## Proteins in pooled human blood plasma measured by DDA on a timsTOF Pro

Plasma left over from routine clinical diagnostics was pooled across patients and digested for label-free proteomics. It was run in a multi-laboratory benchmarking study that compared sample preparation and LC-MS workflows for clinical body fluids. This list comes from one workflow, nanoflow LC coupled to a timsTOF Pro with data-dependent acquisition.

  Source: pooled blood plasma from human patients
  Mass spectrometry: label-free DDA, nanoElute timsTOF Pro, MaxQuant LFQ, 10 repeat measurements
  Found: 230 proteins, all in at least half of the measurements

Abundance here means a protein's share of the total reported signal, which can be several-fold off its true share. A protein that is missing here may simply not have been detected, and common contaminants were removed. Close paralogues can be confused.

rank	symbol	protein_id	name	abundance (%)
1	ALB	P02768	Albumin	15
2	TF	P02787	Serotransferrin	4.3
3	IGLC2/IGLC3/IGLC6	P0DOY2	Immunoglobulin lambda constant 2	3.6
4	FGB	P02675	Fibrinogen beta chain	3.6
5	IGKC	P01834	Immunoglobulin kappa constant	3.1
6	SERPINA1	P01009	Alpha-1-antitrypsin	2.8
7	IGHA1	P01876	Immunoglobulin heavy constant alpha 1	2.7
8	APOA1	P02647	Apolipoprotein A-I	2.7
9	FGA	P02671	Fibrinogen alpha chain	2.6
10	HP	P00738	Haptoglobin	2.5
11	FGG	P02679	Fibrinogen gamma chain	2.3
12	IGHG1	P01857	Immunoglobulin heavy constant gamma 1	2
13	AFM	P43652	Afamin	1.9
14	APOC3	P02656	Apolipoprotein C-III	1.9
15	HPX	P02790	Hemopexin	1.9
16	GC	P02774	Vitamin D-binding protein	1.7
17	IGHM	P01871	Immunoglobulin heavy constant mu	1.7
18	A2M	P01023	Alpha-2-macroglobulin	1.4
19	C3	P01024	Complement C3	1.3
20	CP	P00450	Ceruloplasmin	1.1
21	C4A	P0C0L4	Complement C4-A	1.1
22	IGHG3	P01860	Immunoglobulin heavy constant gamma 3	1.1
23	APOC1	P02654	Apolipoprotein C-I	1.1
24	C4BPA	P04003	C4b-binding protein alpha chain	1
25	SERPING1	P05155	Plasma protease C1 inhibitor	0.96
26	KNG1	P01042	Kininogen-1	0.93
27	ITIH2	P19823	Inter-alpha-trypsin inhibitor heavy chain H2	0.92
28	VTN	P04004	Vitronectin	0.92
29	APOB	P04114	Apolipoprotein B-100	0.85
30	F2	P00734	Prothrombin	0.84
31	SERPINA3	P01011	Alpha-1-antichymotrypsin	0.83
32	APOA2	P02652	Apolipoprotein A-II	0.82
33	PLG	P00747	Plasminogen	0.81
34	IGHG2	P01859	Immunoglobulin heavy constant gamma 2	0.81
35	CFB	P00751	Complement factor B	0.79
36	SERPINC1	P01008	Antithrombin-III	0.78
37	ITIH1	P19827	Inter-alpha-trypsin inhibitor heavy chain H1	0.78
38	CFH	P08603	Complement factor H	0.76
39	TTR	P02766	Transthyretin	0.7
40	APOH	P02749	Beta-2-glycoprotein 1	0.7
41	PON1	P27169	Serum paraoxonase/arylesterase 1	0.62
42	AHSG	P02765	Alpha-2-HS-glycoprotein	0.61
43	HBB	P68871	Hemoglobin subunit beta	0.59
44	KLKB1	P03952	Plasma kallikrein	0.54
45	IGLV3-21	P80748	Immunoglobulin lambda variable 3-21	0.54
46	FN1	P02751	Fibronectin	0.53
47	HBA1	P69905	Hemoglobin subunit alpha	0.52
48	SERPIND1	P05546	Heparin cofactor 2	0.49
49	APOA4	P06727	Apolipoprotein A-IV	0.49
50	JCHAIN	P01591	Immunoglobulin J chain	0.49
51	ORM1	P02763	Alpha-1-acid glycoprotein 1	0.45
52	ITIH4	Q14624	Inter-alpha-trypsin inhibitor heavy chain H4	0.45
53	CLU	P10909	Clusterin	0.39
54	AMBP	P02760	Protein AMBP	0.39
55	IGHV3-30-5/IGHV3-30/IGHV3-33/…	P0DP03	Immunoglobulin heavy variable 3-30-5	0.37
56	AGT	P01019	Angiotensinogen	0.37
57	C1QB	P02746	Complement C1q subcomponent subunit B	0.36
58	APOD	P05090	Apolipoprotein D	0.33
59	C9	P02748	Complement component C9	0.32
60	C1QC	P02747	Complement C1q subcomponent subunit C	0.31
61	C8A	P07357	Complement component C8 alpha chain	0.31
62	CFI	P05156	Complement factor I	0.31
63	PGLYRP2	Q96PD5	N-acetylmuramoyl-L-alanine amidase	0.31
64	F12	P00748	Coagulation factor XII	0.3
65	IGLV2-8/IGLV2-11	P01709	Immunoglobulin lambda variable 2-8	0.29
66	A1BG	P04217	Alpha-1B-glycoprotein	0.29
67	APOE	P02649	Apolipoprotein E	0.27
68	IGKV2-30	P06310	Immunoglobulin kappa variable 2-30	0.26
69	GSN	P06396	Gelsolin	0.25
70	SERPINF2	P08697	Alpha-2-antiplasmin	0.25
71	RBP4	P02753	Retinol-binding protein 4	0.25
72	HRG	P04196	Histidine-rich glycoprotein	0.23
73	HPR	P00739	Haptoglobin-related protein	0.22
74	IGHG4	P01861	Immunoglobulin heavy constant gamma 4	0.22
75	C1S	P09871	Complement C1s subcomponent	0.21
76	IGKV4-1	P06312	Immunoglobulin kappa variable 4-1	0.2
77	IGKV1-5	P01602	Immunoglobulin kappa variable 1-5	0.2
78	IGKV2-28/IGKV2D-28/IGKV2D-40/…	A0A075B6P5	Immunoglobulin kappa variable 2-28	0.19
79	C5	P01031	Complement C5	0.19
80	C4B	P0C0L5	Complement C4-B	0.18
81	C1R	P00736	Complement C1r subcomponent	0.18
82	APOM	O95445	Apolipoprotein M	0.18
83	SERPINA6	P08185	Corticosteroid-binding globulin	0.17
84	C8G	P07360	Complement component C8 gamma chain	0.17
85	C6	P13671	Complement component C6	0.17
86	SAA4	P35542	Serum amyloid A-4 protein	0.17
87	APOC2	P02655	Apolipoprotein C-II	0.16
88	APOL1	O14791	Apolipoprotein L1	0.16
89	C7	P10643	Complement component C7	0.15
90	APCS	P02743	Serum amyloid P-component	0.15
91	PROS1	P07225	Vitamin K-dependent protein S	0.15
92	IGHD	P01880	Immunoglobulin heavy constant delta	0.15
93	PF4V1/PF4	P10720	Platelet factor 4 variant	0.13
94	CD5L	O43866	CD5 antigen-like	0.13
95	IGKV1-6	A0A0C4DH72	Immunoglobulin kappa variable 1-6	0.12
96	MYH11/MYH9	P35749	Myosin-11	0.12
97	PPBP	P02775	Platelet basic protein	0.12
98	GRK2	P25098	Beta-adrenergic receptor kinase 1	0.12
99	C4BPB	P20851	C4b-binding protein beta chain	0.11
100	SERPINF1	P36955	Pigment epithelium-derived factor	0.11
101	IGLV3-10	A0A075B6K4	Immunoglobulin lambda variable 3-10	0.11
102	C8B	P07358	Complement component C8 beta chain	0.11
103	CFHR1	Q03591	Complement factor H-related protein 1	0.11
104	IGHV5-51	A0A0C4DH38	Immunoglobulin heavy variable 5-51	0.1
105	FETUB	Q9UGM5	Fetuin-B	0.098
106	C2	P06681	Complement C2	0.098
107	SERPINA4	P29622	Kallistatin	0.098
108	HABP2	Q14520	Factor VII-activating protease	0.093
109	C1QA	P02745	Complement C1q subcomponent subunit A	0.092
110	APOF	Q13790	Apolipoprotein F	0.08
111	ITIH3	Q06033	Inter-alpha-trypsin inhibitor heavy chain H3	0.08
112	LPA	P08519	Apolipoprotein(a)	0.078
113	C1RL	Q9NZP8	Complement C1r subcomponent-like protein	0.078
114	IGKV3-20	P01619	Immunoglobulin kappa variable 3-20	0.074
115	PZP	P20742	Pregnancy zone protein	0.069
116	CFHR3	Q02985	Complement factor H-related protein 3	0.068
117	ATRN	O75882	Attractin	0.065
118	CPN1	P15169	Carboxypeptidase N catalytic chain	0.064
119	IGLV1-51	P01701	Immunoglobulin lambda variable 1-51	0.064
120	ORM2	P19652	Alpha-1-acid glycoprotein 2	0.064
121	LUM	P51884	Lumican	0.063
122	IGKV3D-11/IGKV3-11	A0A0A0MRZ8	Immunoglobulin kappa variable 3D-11	0.063
123	LRG1	P02750	Leucine-rich alpha-2-glycoprotein	0.062
124	F9	P00740	Coagulation factor IX	0.058
125	CFP	P27918	Properdin	0.056
126	SERPINA7	P05543	Thyroxine-binding globulin	0.055
127	ACTG1/ACTB	P63261	Actin, cytoplasmic 2	0.053
128	IGKV3-15/IGKV3D-15	P01624	Immunoglobulin kappa variable 3-15	0.053
129	CPN2	P22792	Carboxypeptidase N subunit 2	0.051
130	IGHV3-7	P01780	Immunoglobulin heavy variable 3-7	0.051
131	F5	P12259	Coagulation factor V	0.051
132	GPLD1	P80108	Phosphatidylinositol-glycan-specific phospholipase D	0.05
133	CFHR2	P36980	Complement factor H-related protein 2	0.049
134	IGFALS	P35858	Insulin-like growth factor-binding protein complex acid labile subunit	0.047
135	F13B	P05160	Coagulation factor XIII B chain	0.047
136	CPB2	Q96IY4	Carboxypeptidase B2	0.047
137	IGLV1-47/IGLV1-44	P01700	Immunoglobulin lambda variable 1-47	0.045
138	IGKV2-24/IGKV2D-24	A0A0C4DH68	Immunoglobulin kappa variable 2-24	0.043
139	F10	P00742	Coagulation factor X	0.043
140	APOC4	P55056	Apolipoprotein C-IV	0.042
141	IGKV1-8/IGKV1-9	A0A0C4DH67	Immunoglobulin kappa variable 1-8	0.041
142	GPX3	P22352	Glutathione peroxidase 3	0.04
143	ECM1	Q16610	Extracellular matrix protein 1	0.04
144	ECPAS	Q5VYK3	Proteasome adapter and scaffold protein ECM29	0.039
145	PRG4	Q92954	Proteoglycan 4	0.038
146	IGHV4-34/IGHV4-38-2/IGHV4-61/…	P06331	Immunoglobulin heavy variable 4-34	0.037
147	LBP	P18428	Lipopolysaccharide-binding protein	0.035
148	IGHV1-69D/IGHV1-69	A0A0B4J2H0	Immunoglobulin heavy variable 1-69D	0.035
149	FBLN1	P23142	Fibulin-1	0.034
150	LCAT	P04180	Phosphatidylcholine-sterol acyltransferase	0.033
151	LGALS3BP	Q08380	Galectin-3-binding protein	0.033
152	EFEMP1	Q12805	EGF-containing fibulin-like extracellular matrix protein 1	0.032
153	IGKV1-13/IGKV1D-13	P0DP09	Immunoglobulin kappa variable 1-13	0.032
154	IGLV3-27/IGLV3-25	P01718	Immunoglobulin lambda variable 3-27	0.032
155	PTGDS	P41222	Prostaglandin-H2 D-isomerase	0.032
156	IGHV3-72	A0A0B4J1Y9	Immunoglobulin heavy variable 3-72	0.032
157	VWF	P04275	von Willebrand factor	0.03
158	HBD	P02042	Hemoglobin subunit delta	0.03
159	SELL	P14151	L-selectin	0.029
160	F11	P03951	Coagulation factor XI	0.029
161	CLEC3B	P05452	Tetranectin	0.029
162	FCN3	O75636	Ficolin-3	0.028
163	CD14	P08571	Monocyte differentiation antigen CD14	0.027
164	FCN2	Q15485	Ficolin-2	0.027
165	IGHA2	P01877	Immunoglobulin heavy constant alpha 2	0.026
166	IGKV2D-29/IGKV2-29/IGKV2D-26	A0A075B6S2	Immunoglobulin kappa variable 2D-29	0.025
167	PROZ	P22891	Vitamin K-dependent protein Z	0.025
168	SERPINA5	P05154	Plasma serine protease inhibitor	0.024
169	IGHV1-24	A0A0C4DH33	Immunoglobulin heavy variable 1-24	0.024
170	THBS1	P07996	Thrombospondin-1	0.023
171	CNDP1	Q96KN2	Beta-Ala-His dipeptidase	0.022
172	SAA1	P0DJI8	Serum amyloid A-1 protein	0.022
173	FCGBP	Q9Y6R7	IgGFc-binding protein	0.022
174	F13A1	P00488	Coagulation factor XIII A chain	0.022
175	TMSB4X	P62328	Thymosin beta-4	0.022
176	CFD	P00746	Complement factor D	0.021
177	IGFBP3	P17936	Insulin-like growth factor-binding protein 3	0.021
178	CA1	P00915	Carbonic anhydrase 1	0.021
179	S100A9	P06702	Protein S100-A9	0.021
180	BTD	P43251	Biotinidase	0.02
181	IGHV2-26	A0A0B4J1V2	Immunoglobulin heavy variable 2-26	0.02
182	HGFAC	Q04756	Hepatocyte growth factor activator serine protease	0.02
183	IGLV8-61	A0A075B6I0	Immunoglobulin lambda variable 8-61	0.02
184	B2M	P61769	Beta-2-microglobulin	0.019
185	SHBG	P04278	Sex hormone-binding globulin	0.019
186	IGLV3-19	P01714	Immunoglobulin lambda variable 3-19	0.019
187	PROC	P04070	Vitamin K-dependent protein C	0.017
188	CFHR5	Q9BXR6	Complement factor H-related protein 5	0.017
189	PCYOX1	Q9UHG3	Prenylcysteine oxidase 1	0.016
190	CRP	P02741	C-reactive protein	0.016
191	MST1	P26927	Hepatocyte growth factor-like protein	0.016
192	IGLV2-18	A0A075B6J9	Immunoglobulin lambda variable 2-18	0.015
193	CFHR4	Q92496	Complement factor H-related protein 4	0.014
194	SERPINA10	Q9UK55	Protein Z-dependent protease inhibitor	0.014
195	BCHE	P06276	Cholinesterase	0.013
196	COMP	P49747	Cartilage oligomeric matrix protein	0.013
197	DBH	P09172	Dopamine beta-hydroxylase	0.012
198	MBL2	P11226	Mannose-binding protein C	0.012
199	CST3	P01034	Cystatin-C	0.011
200	SELENOP	P49908	Selenoprotein P	0.011
201	CETP	P11597	Cholesteryl ester transfer protein	0.0093
202	MASP1	P48740	Mannan-binding lectin serine protease 1	0.0092
203	S100A8	P05109	Protein S100-A8	0.0091
204	F7	P08709	Coagulation factor VII	0.0081
205	IGKV1D-39/IGKV1-39	P04432	Immunoglobulin kappa variable 1D-39	0.0081
206	QSOX1	O00391	Sulfhydryl oxidase 1	0.008
207	PI16	Q6UXB8	Peptidase inhibitor 16	0.008
208	IGFBP2	P18065	Insulin-like growth factor-binding protein 2	0.0076
209	IGHV3-49	A0A0A0MS15	Immunoglobulin heavy variable 3-49	0.0073
210	LTBP1	Q14766	Latent-transforming growth factor beta-binding protein 1	0.007
211	AZGP1	P25311	Zinc-alpha-2-glycoprotein	0.007
212	PIGR	P01833	Polymeric immunoglobulin receptor	0.0069
213	TGFBI	Q15582	Transforming growth factor-beta-induced protein ig-h3	0.0068
214	CDH5	P33151	Cadherin-5	0.0067
215	PLXDC2	Q6UX71	Plexin domain-containing protein 2	0.0065
216	FCGR3B/FCGR3A	O75015	Low affinity immunoglobulin gamma Fc region receptor III-B	0.0064
217	MAN1A1	P33908	Mannosyl-oligosaccharide 1,2-alpha-mannosidase IA	0.0053
218	PLTP	P55058	Phospholipid transfer protein	0.0052
219	PLA2G7	Q13093	Platelet-activating factor acetylhydrolase	0.0048
220	TFRC	P02786	Transferrin receptor protein 1	0.0047
221	IGFBP4	P22692	Insulin-like growth factor-binding protein 4	0.0045
222	GP1BA	P07359	Platelet glycoprotein Ib alpha chain	0.0041
223	IGFBP6	P24592	Insulin-like growth factor-binding protein 6	0.0037
224	CRISP3	P54108	Cysteine-rich secretory protein 3	0.0035
225	CRTAC1	Q9NQ79	Cartilage acidic protein 1	0.0035
226	LCP1	P13796	Plastin-2	0.0032
227	A0A0G2JRQ6	A0A0G2JRQ6	Ig-like domain-containing protein	0.0032
228	VCAM1	P19320	Vascular cell adhesion protein 1	0.0029
229	IGKV6D-21/IGKV6D-41	A0A0A0MT36	Immunoglobulin kappa variable 6D-21	0.0028
230	MMRN1	Q13201	Multimerin-1	0.002

The top of the list is the familiar high-abundance plasma proteome: albumin, transferrin, immunoglobulins, the three fibrinogen chains, apolipoproteins and complement factors. The very wide dynamic range of plasma limits coverage to a few hundred protein groups. The ten replicates are repeated measurements of a single pooled sample, not of separate individuals.